I79_017017, Epoxide hydrolase 1 in Cricetulus griseus

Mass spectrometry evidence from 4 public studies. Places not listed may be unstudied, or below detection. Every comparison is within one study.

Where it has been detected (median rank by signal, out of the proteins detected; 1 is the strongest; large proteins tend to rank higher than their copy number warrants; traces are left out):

- CHO-K1GS cells; #750 of 4700 (1 study)
- CHO-K1 cells; #1800 of 4400 (3 studies, 1700 to 2000)

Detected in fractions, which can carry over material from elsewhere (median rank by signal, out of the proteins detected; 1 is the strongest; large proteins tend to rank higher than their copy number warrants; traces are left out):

- CHO cells, subcellular fractions pooled; #900 of 4600 (1 study)

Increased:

- non-antibody-producing CHO-K1GS cells grown in shake-flask culture; stationary phase (168 h) vs exponential growth phase (96 h): 1.6x (n=4)